RAB11 family interacting protein 1 (RAB11FIP1) in Sus scrofa

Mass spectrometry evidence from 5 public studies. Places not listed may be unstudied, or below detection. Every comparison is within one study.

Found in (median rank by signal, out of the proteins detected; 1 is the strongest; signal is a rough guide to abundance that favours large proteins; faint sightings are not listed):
  anterior pituitary cells  #1100 of 6400 (1 study)
  pancreatic ductal organoids  #2200 of 8300 (1 study)
  pituitary gland  #2600 of 6400 (1 study)
  pancreas  #3800 of 6500 (2 studies, 3400 to 4200)